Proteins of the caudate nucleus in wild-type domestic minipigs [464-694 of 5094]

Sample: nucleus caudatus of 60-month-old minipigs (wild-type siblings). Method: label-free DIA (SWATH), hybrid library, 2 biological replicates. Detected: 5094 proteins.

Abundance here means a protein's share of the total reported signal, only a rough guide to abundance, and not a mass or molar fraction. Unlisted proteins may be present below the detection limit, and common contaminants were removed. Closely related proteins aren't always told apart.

| rank | symbol | protein name | share (ppm) |
| --- | --- | --- | --- |
| 464 | ATP1A4 | Sodium/potassium-transporting ATPase subunit alpha | 320 |
| 465 | CLU | Clusterin | 320 |
| 466 | ALDH7A1 | Alpha-aminoadipic semialdehyde dehydrogenase | 320 |
| 467 | KIF5C | Kinesin-like protein | 320 |
| 468 | RLBP1 | Retinaldehyde-binding protein 1 | 320 |
| 469 | STX1A | Syntaxin-1A | 310 |
| 470 | PCBP2 | Poly(rC) binding protein 2 | 310 |
| 471 | GNG2 | Guanine nucleotide-binding protein subunit gamma | 310 |
| 472 | F1SSA6 | Myosin-10 | 310 |
| 473 | AQP4 | Aquaporin-4 | 310 |
| 474 | PRKCG | Protein kinase C | 310 |
| 475 | ACTR3 | Actin related protein 3 | 310 |
| 476 | TRIM2 | Tripartite motif-containing protein 2 | 310 |
| 477 | SV2B | Synaptic vesicle glycoprotein 2B | 310 |
| 478 | NDUFB10 | NADH dehydrogenase [ubiquinone] 1 beta subcomplex subunit 10 | 310 |
| 479 | CANX | Calnexin | 310 |
| 480 | FLNB | Filamin B | 310 |
| 481 | RUFY3 | Protein RUFY3 isoform 2 | 310 |
| 482 | CPE | Carboxypeptidase E | 310 |
| 483 | NDUFB4 | NADH dehydrogenase [ubiquinone] 1 beta subcomplex subunit 4 | 300 |
| 484 | PPP1CA | Serine/threonine-protein phosphatase | 300 |
| 485 | NME1 | Nucleoside diphosphate kinase | 300 |
| 486 | CD47 | Leukocyte surface antigen CD47 | 300 |
| 487 | NDUFS2 | NADH dehydrogenase [ubiquinone] iron-sulfur protein 2, mitochondrial | 300 |
| 488 | GNAZ | Guanine nucleotide-binding protein G(z) subunit alpha | 300 |
| 489 | A0A287ARG2 | UBC core domain-containing protein | 300 |
| 490 | LIMCH1 | LIM and calponin homology domains 1 | 300 |
| 491 | NIPSNAP1 | Nipsnap homolog 1 | 300 |
| 492 | PHF24 | PHD finger protein 24 | 300 |
| 493 | DNAJC6 | Auxilin | 300 |
| 494 | AKR1A1 | Aldo-keto reductase family 1 member A1 | 300 |
| 495 | GSN | Gelsolin | 300 |
| 496 | ACTR2 | Actin-related protein 2 | 300 |
| 497 | CALR | Calreticulin | 300 |
| 498 | PFN2 | Profilin | 290 |
| 499 | IDH3G | Isocitrate dehydrogenase [NAD] subunit, mitochondrial | 290 |
| 500 | SEPTIN4 | Septin 4 | 290 |
| 501 | ALDH9A1 | 4-trimethylaminobutyraldehyde dehydrogenase | 290 |
| 502 | RALA | small monomeric GTPase | 290 |
| 503 | MYO1D | Unconventional myosin-Id | 290 |
| 504 | UBE2V1 | Ubiquitin conjugating enzyme E2 V1 | 290 |
| 505 | CPNE5 | Copine-5 | 290 |
| 506 | ACOT6 | Acyl-CoA thioesterase 6 | 290 |
| 507 | AGL | Glycogen debranching enzyme | 290 |
| 508 | CADM3 | Cell adhesion molecule 3 | 290 |
| 509 | PPA1 | inorganic diphosphatase | 290 |
| 510 | CRYAB | Alpha-crystallin B chain | 290 |
| 511 | SLC25A13 | Electrogenic aspartate/glutamate antiporter SLC25A13, mitochondrial | 290 |
| 512 | AKR1B1 | Aldo-keto reductase family 1 member B1 | 290 |
| 513 | PRKACB | cAMP-dependent protein kinase catalytic subunit beta | 290 |
| 514 | EEF1A2 | Elongation factor 1-alpha | 290 |
| 515 | ST13 | ST13 Hsp70 interacting protein | 280 |
| 516 | SLC12A5 | Solute carrier family 12 member 5 | 280 |
| 517 | IARS2 | Isoleucine--tRNA ligase, mitochondrial | 280 |
| 518 | RPH3A | Rabphilin-3A | 280 |
| 519 | WDR7 | WD repeat-containing protein 7 | 280 |
| 520 | HYOU1 | Hypoxia up-regulated protein 1 | 280 |
| 521 | MAP4 | Microtubule-associated protein | 280 |
| 522 | HADHB | Trifunctional enzyme subunit beta, mitochondrial | 280 |
| 523 | SKP1 | S-phase kinase-associated protein 1 | 270 |
| 524 | TRAP1 | Heat shock protein 75 kDa, mitochondrial | 270 |
| 525 | CLTB | Clathrin light chain | 270 |
| 526 | DCLK1 | Serine/threonine-protein kinase DCLK1 | 270 |
| 527 | PRDX1 | thioredoxin-dependent peroxiredoxin | 270 |
| 528 | DDAH2 | DDAH family member 2, ADMA-independent | 270 |
| 529 | KYAT3 | Kynurenine--oxoglutarate transaminase 3 | 270 |
| 530 | ATP6V1H | V-type proton ATPase subunit H | 270 |
| 531 | AARS1 | Alanine--tRNA ligase | 270 |
| 532 | CDC42 | Cell division control protein 42 homolog | 270 |
| 533 | CD81 | CD81 molecule | 270 |
| 534 | YARS1 | Tyrosine--tRNA ligase | 270 |
| 535 | CACNA2D1 | Calcium voltage-gated channel auxiliary subunit alpha2delta 1 | 270 |
| 536 | CKAP5 | Cytoskeleton-associated protein 5 | 270 |
| 537 | UBE2NL | Ubiquitin conjugating enzyme E2 N | 270 |
| 538 | CSRP1 | Cysteine and glycine-rich protein 1 | 270 |
| 539 | ARPC1A | Actin-related protein 2/3 complex subunit | 270 |
| 540 | HNRNPU | Heterogeneous nuclear ribonucleoprotein U | 260 |
| 541 | TMOD2 | Tropomodulin 2 | 260 |
| 542 | WFS1 | Wolframin | 260 |
| 543 | CAMSAP1 | Calmodulin regulated spectrin associated protein 1 | 260 |
| 544 | MAPRE2 | Microtubule-associated protein RP/EB family member 2 | 260 |
| 545 | GARS1 | Glycine--tRNA ligase | 260 |
| 546 | CADM4 | Cell adhesion molecule 4 | 260 |
| 547 | CCT7 | T-complex protein 1 subunit eta | 260 |
| 548 | DST | Dystonin | 260 |
| 549 | MAL2 | MAL2 proteolipid protein | 260 |
| 550 | ALCAM | CD166 antigen | 260 |
| 551 | MAOA | Amine oxidase [flavin-containing] A | 260 |
| 552 | HUWE1 | E3 ubiquitin-protein ligase HUWE1 | 260 |
| 553 | FLOT1 | Flotillin-1 | 260 |
| 554 | ATP5F1D | ATP synthase F(1) complex subunit delta, mitochondrial | 250 |
| 555 | PAK2 | non-specific serine/threonine protein kinase | 250 |
| 556 | COX5A | Cytochrome c oxidase subunit 5A, mitochondrial | 250 |
| 557 | LAP3 | Cytosol aminopeptidase | 250 |
| 558 | EIF4A1 | RNA helicase | 250 |
| 559 | ME1 | Malic enzyme | 250 |
| 560 | SYNGAP1 | Synaptic Ras GTPase activating protein 1 | 250 |
| 561 | MX1 | Interferon-induced GTP-binding protein Mx1 | 250 |
| 562 | AP3B2 | AP-3 complex subunit beta | 250 |
| 563 | PDXK | Pyridoxal kinase | 250 |
| 564 | VAMP2 | Vesicle associated membrane protein 2 | 250 |
| 565 | CPNE6 | Copine-6 | 250 |
| 566 | LTA4H | Leukotriene A(4) hydrolase | 250 |
| 567 | PPIB | Peptidyl-prolyl cis-trans isomerase | 250 |
| 568 | ABI2 | Abl interactor 2 | 250 |
| 569 | RAB3C | Ras-related protein Rab-3 | 240 |
| 570 | SAMM50 | Sorting and assembly machinery component 50 homolog | 240 |
| 571 | ACAT2 | Acetyl-CoA acetyltransferase 2 | 240 |
| 572 | NAPG | Gamma-soluble NSF attachment protein | 240 |
| 573 | AP1B1 | AP complex subunit beta | 240 |
| 574 | ESD | S-formylglutathione hydrolase | 240 |
| 575 | CYB5R3 | NADH-cytochrome b5 reductase 3 | 240 |
| 576 | PLXNB1 | Plexin-B1 | 240 |
| 577 | LMNA | Prelamin-A/C | 240 |
| 578 | PCSK1N | Proprotein convertase subtilisin/kexin type 1 inhibitor | 240 |
| 579 | SARS1 | Serine--tRNA ligase, cytoplasmic | 240 |
| 580 | GANAB | Neutral alpha-glucosidase AB | 240 |
| 581 | GRIA2 | Glutamate receptor | 240 |
| 582 | CLNS1A | non-specific serine/threonine protein kinase | 240 |
| 583 | GPX4 | Phospholipid hydroperoxide glutathione peroxidase | 240 |
| 584 | NQO2 | Ribosyldihydronicotinamide dehydrogenase [quinone] | 230 |
| 585 | GSTO1 | Glutathione S-transferase omega-1 | 230 |
| 586 | CALB1 | Calbindin | 230 |
| 587 | DBN1 | Drebrin | 230 |
| 588 | TUBA8 | Tubulin alpha chain | 230 |
| 589 | ME2 | Malic enzyme | 230 |
| 590 | ACTR3B | Actin related protein 3B | 230 |
| 591 | ARPC3 | Actin-related protein 2/3 complex subunit 3 | 230 |
| 592 | CAPZA2 | F-actin-capping protein subunit alpha-2 | 230 |
| 593 | NCL | Nucleolin | 230 |
| 594 | PCBP1 | Poly(rC) binding protein 1 | 230 |
| 595 | DHODH | Dihydroorotate dehydrogenase (quinone), mitochondrial | 230 |
| 596 | DARS1 | Aspartate--tRNA ligase, cytoplasmic | 230 |
| 597 | FLOT2 | Flotillin | 230 |
| 598 | GMFB | Glia maturation factor | 230 |
| 599 | GNAS | Guanine nucleotide-binding protein G(s) subunit alpha | 230 |
| 600 | PRPS1 | Ribose-phosphate pyrophosphokinase 1 | 230 |
| 601 | MYH11 | Myosin-11 | 230 |
| 602 | ANXA1 | Annexin | 230 |
| 603 | SPTB | Spectrin beta chain | 230 |
| 604 | FLNA | Filamin A | 230 |
| 605 | CPLX2 | Complexin-2 | 220 |
| 606 | IDH1 | Isocitrate dehydrogenase [NADP] | 220 |
| 607 | AP2S1 | AP complex subunit sigma | 220 |
| 608 | GNAI1 | Guanine nucleotide-binding protein G(i) subunit alpha-1 | 220 |
| 609 | SLC8A2 | Sodium/calcium exchanger 1 | 220 |
| 610 | NDUFA13 | NADH dehydrogenase [ubiquinone] 1 alpha subcomplex subunit 13 | 220 |
| 611 | ARL8A | ADP ribosylation factor like GTPase 8A | 220 |
| 612 | DHX9 | ATP-dependent RNA helicase A | 220 |
| 613 | SLC12A2 | Solute carrier family 12 member 2 | 220 |
| 614 | DMTN | Dematin | 220 |
| 615 | CLASP2 | CLIP-associating protein 1 | 220 |
| 616 | OTUB1 | Ubiquitin thioesterase | 220 |
| 617 | ASRGL1 | Isoaspartyl peptidase/L-asparaginase | 220 |
| 618 | MTCH2 | Mitochondrial carrier homolog 2 | 220 |
| 619 | CEND1 | Cell cycle exit and neuronal differentiation protein 1 | 220 |
| 620 | ATP8A1 | Phospholipid-transporting ATPase | 220 |
| 621 | PDXP | Chronophin | 220 |
| 622 | GJA1 | Gap junction alpha-1 protein | 220 |
| 623 | RPS9 | Small ribosomal subunit protein uS4 | 210 |
| 624 | DLG1 | Disks large homolog 1 | 210 |
| 625 | TALDO1 | Transaldolase | 210 |
| 626 | NIT2 | Omega-amidase NIT2 | 210 |
| 627 | HRAS | small monomeric GTPase | 210 |
| 628 | PRNP | Major prion protein | 210 |
| 629 | GALM | Galactose mutarotase | 210 |
| 630 | ATP1B3 | Sodium/potassium-transporting ATPase subunit beta | 210 |
| 631 | KBTBD11 | Kelch repeat and BTB domain containing 11 | 210 |
| 632 | NDUFA2 | NADH dehydrogenase [ubiquinone] 1 alpha subcomplex subunit 2 | 210 |
| 633 | ATP1B2 | Sodium/potassium-transporting ATPase subunit beta | 210 |
| 634 | SLC4A4 | Electrogenic sodium bicarbonate cotransporter 1 | 200 |
| 635 | OLA1 | Obg-like ATPase 1 | 200 |
| 636 | NDRG1 | N-myc downstream regulated 1 | 200 |
| 637 | RAB10 | small monomeric GTPase | 200 |
| 638 | PI4KA | Phosphatidylinositol 4-kinase alpha | 200 |
| 639 | RAP2A | Ras-related protein Rap-2 | 200 |
| 640 | AKAP12 | A-kinase anchoring protein 12 | 200 |
| 641 | AAK1 | AP2-associated protein kinase 1 | 200 |
| 642 | MYH14 | Myosin heavy chain 14 | 200 |
| 643 | PHACTR1 | Phosphatase and actin regulator | 200 |
| 644 | ARHGAP35 | Rho GTPase-activating protein 35 | 200 |
| 645 | CADPS | Calcium dependent secretion activator | 200 |
| 646 | PPID | Peptidyl-prolyl cis-trans isomerase D | 200 |
| 647 | RYR2 | Ryanodine receptor 2 | 200 |
| 648 | MAPRE1 | Microtubule-associated protein RP/EB family member 1 | 200 |
| 649 | ICAM5 | Intercellular adhesion molecule 5 | 200 |
| 650 | TBCD | Tubulin-specific chaperone D | 200 |
| 651 | CORO1B | Coronin | 200 |
| 652 | TOM1L2 | TOM1-like protein 2 isoform 3 | 200 |
| 653 | PPP2R2A | Serine/threonine-protein phosphatase 2A 55 kDa regulatory subunit B alpha isoform | 200 |
| 654 | OXR1 | Oxidation resistance protein 1 | 200 |
| 655 | LOC110255331 | Uncharacterized protein | 200 |
| 656 | HNRNPM | Heterogeneous nuclear ribonucleoprotein M | 200 |
| 657 | VAPB | VAMP associated protein B and C | 190 |
| 658 | NDUFB11 | NADH dehydrogenase [ubiquinone] 1 beta subcomplex subunit 11, mitochondrial | 190 |
| 659 | NDUFA12 | NADH dehydrogenase [ubiquinone] 1 alpha subcomplex subunit 12 | 190 |
| 660 | PFKL | ATP-dependent 6-phosphofructokinase | 190 |
| 661 | DDB1 | Damage specific DNA binding protein 1 | 190 |
| 662 | ITPR1 | Inositol 1,4,5-trisphosphate receptor | 190 |
| 663 | CLIC4 | Chloride intracellular channel protein | 190 |
| 664 | INHCA | Inhibitor of carbonic anhydrase | 190 |
| 665 | PSMA7 | Proteasome subunit alpha type | 190 |
| 666 | NDUFA5 | NADH dehydrogenase [ubiquinone] 1 alpha subcomplex subunit 5 | 190 |
| 667 | RPSA | Small ribosomal subunit protein uS2 | 190 |
| 668 | PRDX4 | thioredoxin-dependent peroxiredoxin | 190 |
| 669 | P4HB | Protein disulfide-isomerase | 190 |
| 670 | ATP5ME | ATP synthase F(0) complex subunit e, mitochondrial | 190 |
| 671 | ADCY5 | Adenylate cyclase type 5 | 190 |
| 672 | TST | Sulfurtransferase | 190 |
| 673 | ROCK2 | Rho-associated protein kinase 2 | 190 |
| 674 | SRCIN1 | SRC kinase signaling inhibitor 1 | 190 |
| 675 | SACS | Sacsin | 190 |
| 676 | SLC6A3 | Transporter | 190 |
| 677 | G6PD | Glucose-6-phosphate 1-dehydrogenase | 190 |
| 678 | HBB | Hemoglobin, beta | 190 |
| 679 | DGKB | Diacylglycerol kinase | 190 |
| 680 | CAPN1 | Calpain-1 catalytic subunit | 190 |
| 681 | PALS2 | MAGUK p55 subfamily member 6 isoform X1 | 180 |
| 682 | GPHN | Gephyrin | 180 |
| 683 | KIF21A | Kinesin-like protein KIF21A | 180 |
| 684 | AFG3L2 | AFG3 like matrix AAA peptidase subunit 2 | 180 |
| 685 | COPS4 | COP9 signalosome complex subunit 4 | 180 |
| 686 | SEPTIN6 | Septin | 180 |
| 687 | SH3BGRL3 | SH3 domain-binding glutamic acid-rich-like protein | 180 |
| 688 | UGP2 | UTP--glucose-1-phosphate uridylyltransferase | 180 |
| 689 | TPM1 | Tropomyosin 1 | 180 |
| 690 | NDUFB9 | NADH dehydrogenase [ubiquinone] 1 beta subcomplex subunit 9 | 180 |
| 691 | PURA | Purine rich element binding protein A | 180 |
| 692 | NAXD | ATP-dependent (S)-NAD(P)H-hydrate dehydratase | 180 |
| 693 | SGIP1 | SH3-containing GRB2-like protein 3-interacting protein 1 | 180 |
| 694 | PSMD11 | 26S proteasome non-ATPase regulatory subunit 11 | 180 |